Dmel\CG14641 – Pre-mRNA-splicing factor RBM22, Drosophila melanogaster

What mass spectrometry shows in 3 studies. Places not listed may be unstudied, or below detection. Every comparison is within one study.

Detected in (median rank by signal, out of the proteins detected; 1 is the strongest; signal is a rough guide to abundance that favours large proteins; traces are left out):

prepupa [no. 2800 of 6900 (1 study)]
larva [no. 2400 of 5000 (1 study)]
testis [no. 3800 of 5700 (1 study)]

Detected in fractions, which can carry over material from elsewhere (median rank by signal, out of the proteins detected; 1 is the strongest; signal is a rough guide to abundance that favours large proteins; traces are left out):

embryo, nucleus [no. 690 of 3600 (1 study)]